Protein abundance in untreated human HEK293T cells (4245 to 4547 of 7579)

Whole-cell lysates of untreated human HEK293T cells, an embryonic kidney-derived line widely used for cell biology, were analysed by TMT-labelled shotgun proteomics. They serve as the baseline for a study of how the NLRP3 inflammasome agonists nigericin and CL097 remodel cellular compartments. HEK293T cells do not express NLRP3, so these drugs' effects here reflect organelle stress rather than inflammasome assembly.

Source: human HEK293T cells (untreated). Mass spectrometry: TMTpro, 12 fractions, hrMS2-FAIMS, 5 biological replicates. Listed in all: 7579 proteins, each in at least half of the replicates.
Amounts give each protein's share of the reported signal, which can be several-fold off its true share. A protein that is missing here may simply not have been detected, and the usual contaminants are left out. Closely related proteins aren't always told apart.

gene name,description,share (ppm)
HMG20A,High mobility group protein 20A,35
CCDC51,Mitochondrial potassium channel,35
KAT5,Histone acetyltransferase KAT5,35
IFT57,Intraflagellar transport protein 57 homolog,35
PEX5,Peroxisomal targeting signal 1 receptor,35
PTGR3,Prostaglandin reductase 3,35
AKT1,RAC-alpha serine/threonine-protein kinase,35
FAF2,FAS-associated factor 2,35
TRIT1,tRNA dimethylallyltransferase,35
DUS1L,tRNA-dihydrouridine(16/17) synthase [NAD(P)(+)]-like,35
MAPKAPK3,MAP kinase-activated protein kinase 3,35
FGD1,"FYVE, RhoGEF and PH domain-containing protein 1",35
NT5C3B,7-methylguanosine phosphate-specific 5'-nucleotidase,35
PINX1,PIN2/TERF1-interacting telomerase inhibitor 1,35
UAP1L1,UDP-N-acetylhexosamine pyrophosphorylase-like protein 1,35
FDXR,"NADPH:adrenodoxin oxidoreductase, mitochondrial",35
HIRA,Protein HIRA,35
CFAP97,Cilia- and flagella-associated protein 97,35
TAF9,Transcription initiation factor TFIID subunit 9,35
GAB1,GRB2-associated-binding protein 1,35
GMNN,Geminin,35
DROSHA,Ribonuclease 3,35
CEP44,Centrosomal protein of 44 kDa,35
DCLRE1A,DNA cross-link repair 1A protein,35
SNAPC4,snRNA-activating protein complex subunit 4,35
STX18,Syntaxin-18,35
CHMP3,Charged multivesicular body protein 3,35
URGCP,Up-regulator of cell proliferation,35
GPBP1L1,Vasculin-like protein 1,35
STK11IP,Serine/threonine-protein kinase 11-interacting protein,35
MTX3,Metaxin-3,35
FBXL19,F-box/LRR-repeat protein 19,35
DCUN1D1,DCN1-like protein 1,35
RALGAPA1,Ral GTPase-activating protein subunit alpha-1,35
GSTCD,Glutathione S-transferase C-terminal domain-containing protein,35
CADM1,Cell adhesion molecule 1,35
KLHDC4,Kelch domain-containing protein 4,35
CCDC8,Coiled-coil domain-containing protein 8,35
CEP85,Centrosomal protein of 85 kDa,35
NDUFV2,"NADH dehydrogenase [ubiquinone] flavoprotein 2, mitochondrial",35
NR2C2,Nuclear receptor subfamily 2 group C member 2,35
POC5,Centrosomal protein POC5,34
CASKIN1,Caskin-1,34
WDR62,WD repeat-containing protein 62,34
TIMM50,Mitochondrial import inner membrane translocase subunit TIM50,34
FCHSD2,F-BAR and double SH3 domains protein 2,34
PDZD11,PDZ domain-containing protein 11,34
SMAP,Small acidic protein,34
M6PR,Cation-dependent mannose-6-phosphate receptor,34
PHC1,Polyhomeotic-like protein 1,34
GATD1,Glutamine amidotransferase-like class 1 domain-containing protein 1,34
TAF10,Transcription initiation factor TFIID subunit 10,34
GORAB,RAB6-interacting golgin,34
PRELID1,"PRELI domain-containing protein 1, mitochondrial",34
KLHL13,Kelch-like protein 13,34
MED22,Mediator of RNA polymerase II transcription subunit 22,34
TFB1M,"Dimethyladenosine transferase 1, mitochondrial",34
AAK1,AP2-associated protein kinase 1,34
OXA1L,Mitochondrial inner membrane protein OXA1L,34
FAM83H,Protein FAM83H,34
HABP4,Intracellular hyaluronan-binding protein 4,34
TBX1,T-box transcription factor TBX1,34
EPHB4,Ephrin type-B receptor 4,34
DDX11L8,Putative ATP-dependent DNA helicase DDX11-like protein 8,34
NFIC,Nuclear factor 1 C-type,34
L3MBTL3,Lethal(3)malignant brain tumor-like protein 3,34
DPP9,Dipeptidyl peptidase 9,34
CCNB2,G2/mitotic-specific cyclin-B2,34
HYCC1,Hyccin,34
TOM1L1,TOM1-like protein 1,34
HOXA10,Homeobox protein Hox-A10,34
CCDC25,Coiled-coil domain-containing protein 25,34
SLC25A1,"Tricarboxylate transport protein, mitochondrial",34
TIMM10,Mitochondrial import inner membrane translocase subunit Tim10,34
TP53I3,Quinone oxidoreductase PIG3,34
DOHH,Deoxyhypusine hydroxylase,34
UBOX5,RING finger protein 37,34
PSMD9,26S proteasome non-ATPase regulatory subunit 9,34
MCRIP1,Mapk-regulated corepressor-interacting protein 1,34
RBMS1,"RNA-binding motif, single-stranded-interacting protein 1",34
CPAP,Centrosomal P4.1-associated protein,34
MRPL14,Large ribosomal subunit protein uL14m,34
PRORP,Mitochondrial ribonuclease P catalytic subunit,34
CRYGD,Gamma-crystallin D,34
AHNAK2,Protein AHNAK2,34
POLG,DNA polymerase subunit gamma-1,34
ATE1,Arginyl-tRNA--protein transferase 1,34
INPP5F,Phosphatidylinositide phosphatase SAC2,34
PARD6G,Partitioning defective 6 homolog gamma,34
GSTZ1,Maleylacetoacetate isomerase,34
GMPPB,Mannose-1-phosphate guanylyltransferase catalytic subunit beta,34
BRF1,Transcription factor IIIB 90 kDa subunit,34
DHPS,Deoxyhypusine synthase,34
TNPO2,Transportin-2,34
BORCS7,BLOC-1-related complex subunit 7,34
FAU,Ubiquitin-like FUBI-ribosomal protein eS30 fusion protein,34
NT5C2,Cytosolic purine 5'-nucleotidase,34
CACHD1,VWFA and cache domain-containing protein 1,34
APAF1,Apoptotic protease-activating factor 1,34
PJA2,E3 ubiquitin-protein ligase Praja-2,34
CDR2,Cerebellar degeneration-related protein 2,34
DNMT3B,DNA (cytosine-5)-methyltransferase 3B,34
TAF5L,TAF5-like RNA polymerase II p300/CBP-associated factor-associated factor 65 kDa subunit 5L,33
POLR2H,"DNA-directed RNA polymerases I, II, and III subunit RPABC3",33
TM9SF3,Transmembrane 9 superfamily member 3,33
RBM38,RNA-binding protein 38,33
MAN2A1,Alpha-mannosidase 2,33
CNNM3,Metal transporter CNNM3,33
GLB1,Beta-galactosidase,33
SNRPD1,Small nuclear ribonucleoprotein Sm D1,33
IKBKB,Inhibitor of nuclear factor kappa-B kinase subunit beta,33
CEBPZOS,Protein CEBPZOS,33
OSBP2,Oxysterol-binding protein 2,33
CIAO3,Cytosolic iron-sulfur assembly component 3,33
YOD1,Ubiquitin thioesterase OTU1,33
RRN3,RNA polymerase I-specific transcription initiation factor RRN3,33
MAPRE2,Microtubule-associated protein RP/EB family member 2,33
ELOC,Elongin-C,33
SPICE1,Spindle and centriole-associated protein 1,33
RAB39A,Ras-related protein Rab-39A,33
CLGN,Calmegin,33
IFRD1,Interferon-related developmental regulator 1,33
PTRHD1,Putative peptidyl-tRNA hydrolase PTRHD1,33
RMDN1,Regulator of microtubule dynamics protein 1,33
BLOC1S2,Biogenesis of lysosome-related organelles complex 1 subunit 2,33
IGSF3,Immunoglobulin superfamily member 3,33
METTL14,N(6)-adenosine-methyltransferase non-catalytic subunit METTL14,33
MTO1,"5-taurinomethyluridine-[tRNA] synthase subunit MTO1, mitochondrial",33
SCO2,"Protein SCO2 homolog, mitochondrial",33
GTPBP10,GTP-binding protein 10,33
ANXA3,Annexin A3,33
CEP55,Centrosomal protein of 55 kDa,33
SPC24,Kinetochore protein Spc24,33
IFT22,Intraflagellar transport protein 22 homolog,33
GRB10,Growth factor receptor-bound protein 10,33
SSU72,RNA polymerase II subunit A C-terminal domain phosphatase SSU72,33
EMC7,Endoplasmic reticulum membrane protein complex subunit 7,33
NELFCD,Negative elongation factor C/D,33
APBB1,Amyloid beta precursor protein binding family B member 1,33
RAD51C,DNA repair protein RAD51 homolog 3,33
CBX4,E3 SUMO-protein ligase CBX4,33
MTCL2,Microtubule cross-linking factor 2,33
PDZD8,PDZ domain-containing protein 8,33
AACS,Acetoacetyl-CoA synthetase,33
ASF1B,Histone chaperone ASF1B,33
ATP5PB,"ATP synthase peripheral stalk subunit b, mitochondrial",33
MED29,Mediator of RNA polymerase II transcription subunit 29,33
PPP1R12C,Protein phosphatase 1 regulatory subunit 12C,33
TMX1,Thioredoxin-related transmembrane protein 1,33
RYBP,RING1 and YY1-binding protein,33
SNRNP48,U11/U12 small nuclear ribonucleoprotein 48 kDa protein,33
RAP1A,Ras-related protein Rap-1A,33
ARHGAP18,Rho GTPase-activating protein 18,33
CYB5R1,NADH-cytochrome b5 reductase 1,33
MAP2K7,Dual specificity mitogen-activated protein kinase kinase 7,33
STX7,Syntaxin-7,33
TATDN2,3'-5' RNA nuclease TATDN2,33
SLC7A6OS,Probable RNA polymerase II nuclear localization protein SLC7A6OS,33
RCOR3,REST corepressor 3,33
MTMR4,"Phosphatidylinositol-3,5-bisphosphate 3-phosphatase MTMR4",33
EPHA7,Ephrin type-A receptor 7,33
NDUFA6,NADH dehydrogenase [ubiquinone] 1 alpha subcomplex subunit 6,33
FAM120B,Constitutive coactivator of peroxisome proliferator-activated receptor gamma,33
GABPB1,GA-binding protein subunit beta-1,32
TNFAIP8,Tumor necrosis factor alpha-induced protein 8,32
ANAPC4,Anaphase-promoting complex subunit 4,32
TCEANC2,Transcription elongation factor A N-terminal and central domain-containing protein 2,32
FYTTD1,UAP56-interacting factor,32
ATP13A1,Endoplasmic reticulum transmembrane helix translocase,32
ZNF668,Zinc finger protein 668,32
CNOT6,CCR4-NOT transcription complex subunit 6,32
CLCC1,Chloride channel CLIC-like protein 1,32
PIAS1,E3 SUMO-protein ligase PIAS1,32
NCLN,BOS complex subunit NCLN,32
GNB3,Guanine nucleotide-binding protein G(I)/G(S)/G(T) subunit beta-3,32
FKBP8,Peptidyl-prolyl cis-trans isomerase FKBP8,32
GOLM1,Golgi membrane protein 1,32
EP300,Histone acetyltransferase p300,32
CENPP,Centromere protein P,32
SUPV3L1,"ATP-dependent RNA helicase SUPV3L1, mitochondrial",32
BDH2,Dehydrogenase/reductase SDR family member 6,32
PSMB6,Proteasome subunit beta type-6,32
CTIF,CBP80/20-dependent translation initiation factor,32
NCK2,Cytoplasmic protein NCK2,32
IFRD2,Interferon-related developmental regulator 2,32
ACP2,Lysosomal acid phosphatase,32
DAPK3,Death-associated protein kinase 3,32
KAT2A,Histone acetyltransferase KAT2A,32
MGRN1,E3 ubiquitin-protein ligase MGRN1,32
NDRG2,Protein NDRG2,32
FXN,"Frataxin, mitochondrial",32
DUSP3,Dual specificity protein phosphatase 3,32
NDUFB9,NADH dehydrogenase [ubiquinone] 1 beta subcomplex subunit 9,32
HSPA12A,Heat shock 70 kDa protein 12A,32
POFUT1,GDP-fucose protein O-fucosyltransferase 1,32
USP3,Ubiquitin carboxyl-terminal hydrolase 3,32
SAMD11,Sterile alpha motif domain-containing protein 11,32
LSR,Lipolysis-stimulated lipoprotein receptor,32
MBD1,Methyl-CpG-binding domain protein 1,32
NCOA7,Nuclear receptor coactivator 7,32
MYO5C,Unconventional myosin-Vc,32
SCNM1,Sodium channel modifier 1,32
RICTOR,Rapamycin-insensitive companion of mTOR,32
PURB,Transcriptional regulator protein Pur-beta,32
NME7,Nucleoside diphosphate kinase homolog 7,32
RPS6KA5,Ribosomal protein S6 kinase alpha-5,32
ZEB1,Zinc finger E-box-binding homeobox 1,32
MRPL53,Large ribosomal subunit protein mL53,32
LENG1,Leukocyte receptor cluster member 1,32
FDFT1,Squalene synthase,32
SPCS3,Signal peptidase complex subunit 3,32
NRBF2,Nuclear receptor-binding factor 2,32
TAF11,Transcription initiation factor TFIID subunit 11,32
URI1,Unconventional prefoldin RPB5 interactor 1,32
ARL6,ADP-ribosylation factor-like protein 6,32
CNOT8,CCR4-NOT transcription complex subunit 8,32
ALKBH8,tRNA (carboxymethyluridine(34)-5-O)-methyltransferase ALKBH8,32
GRPEL2,"GrpE protein homolog 2, mitochondrial",32
ASPM,Abnormal spindle-like microcephaly-associated protein,32
GGA2,ADP-ribosylation factor-binding protein GGA2,32
RAB18,Ras-related protein Rab-18,31
LRSAM1,E3 ubiquitin-protein ligase LRSAM1,31
YTHDC1,YTH domain-containing protein 1,31
CENPQ,Centromere protein Q,31
DPH7,Diphthine methyltransferase,31
WDTC1,WD and tetratricopeptide repeats protein 1,31
IQCB1,IQ calmodulin-binding motif-containing protein 1,31
KANK2,KN motif and ankyrin repeat domain-containing protein 2,31
ZMAT2,Zinc finger matrin-type protein 2,31
VIPAS39,Spermatogenesis-defective protein 39 homolog,31
FAAP24,Fanconi anemia core complex-associated protein 24,31
CEP43,Centrosomal protein 43,31
PIK3R3,Phosphatidylinositol 3-kinase regulatory subunit gamma,31
FOXP1,Forkhead box protein P1,31
TRA2A,Transformer-2 protein homolog alpha,31
NDUFB11,"NADH dehydrogenase [ubiquinone] 1 beta subcomplex subunit 11, mitochondrial",31
PURA,Transcriptional activator protein Pur-alpha,31
ASNSD1,Asparagine synthetase domain-containing protein 1,31
TIA1,Cytotoxic granule associated RNA binding protein TIA1,31
CSNK1G3,Casein kinase I isoform gamma-3,31
LGALS3,Galectin-3,31
SLC16A1,Monocarboxylate transporter 1,31
INTS5,Integrator complex subunit 5,31
ATAD5,ATPase family AAA domain-containing protein 5,31
HAUS8,HAUS augmin-like complex subunit 8,31
TRIM56,E3 ubiquitin-protein ligase TRIM56,31
MIS12,Protein MIS12 homolog,31
DUSP11,RNA/RNP complex-1-interacting phosphatase,31
PEF1,Peflin,31
ARNT,Aryl hydrocarbon receptor nuclear translocator,31
ATP5ME,"ATP synthase F(0) complex subunit e, mitochondrial",31
ANO6,Anoctamin-6,31
EIF1,Eukaryotic translation initiation factor 1,31
VRK3,Serine/threonine-protein kinase VRK3,31
RPUSD2,Pseudouridylate synthase RPUSD2,31
SNX15,Sorting nexin-15,31
ELMO2,Engulfment and cell motility protein 2,31
DDX11,ATP-dependent DNA helicase DDX11,31
TSTD2,Thiosulfate sulfurtransferase/rhodanese-like domain-containing protein 2,31
PRDM10,PR domain zinc finger protein 10,31
BCAP29,B-cell receptor-associated protein 29,31
UBQLN1,Ubiquilin-1,31
TMED8,Protein TMED8,31
CDC25A,M-phase inducer phosphatase 1,31
SAV1,Protein salvador homolog 1,31
ALKBH4,Alpha-ketoglutarate-dependent dioxygenase alkB homolog 4,31
METTL13,eEF1A lysine and N-terminal methyltransferase,31
MTMR9,Myotubularin-related protein 9,31
PDF,"Peptide deformylase, mitochondrial",31
HACD2,Very-long-chain (3R)-3-hydroxyacyl-CoA dehydratase 2,31
CACNA2D1,Voltage-dependent calcium channel subunit alpha-2/delta-1,31
DIXDC1,Dixin,31
FBXW9,F-box/WD repeat-containing protein 9,31
SPG7,Mitochondrial inner membrane m-AAA protease component paraplegin,31
PCK2,"Phosphoenolpyruvate carboxykinase [GTP], mitochondrial",31
AFAP1,Actin filament-associated protein 1,31
MYC,Myc proto-oncogene protein,31
UNC13B,####Protein unc-13 homolog B,31
HEMK2,Methyltransferase HEMK2,31
ATF2,Cyclic AMP-dependent transcription factor ATF-2,31
DYNC2LI1,Cytoplasmic dynein 2 light intermediate chain 1,31
CAMKK2,Calcium/calmodulin-dependent protein kinase kinase 2,31
PQBP1,Polyglutamine-binding protein 1,31
HDHD5,Haloacid dehalogenase-like hydrolase domain-containing 5,30
RNF213,E3 ubiquitin-protein ligase RNF213,30
LCLAT1,Lysocardiolipin acyltransferase 1,30
COG6,Conserved oligomeric Golgi complex subunit 6,30
PHKG2,"Phosphorylase b kinase gamma catalytic chain, liver/testis isoform",30
TMOD2,Tropomodulin-2,30
SEC22B,Vesicle-trafficking protein SEC22b,30
PLEKHF2,Pleckstrin homology domain-containing family F member 2,30
NDRG3,Protein NDRG3,30
UNC119B,Protein unc-119 homolog B,30
SLITRK5,SLIT and NTRK-like protein 5,30
ZNF148,Zinc finger protein 148,30
FGFR1OP2,FGFR1 oncogene partner 2,30
ALG2,"Alpha-1,3/1,6-mannosyltransferase ALG2",30
POLR3K,DNA-directed RNA polymerase III subunit RPC10,30
TRAF3IP1,TRAF3-interacting protein 1,30
FNTB,Protein farnesyltransferase subunit beta,30
GYG2,Glycogenin-2,30
RAB13,Ras-related protein Rab-13,30
NIPSNAP1,Protein NipSnap homolog 1,30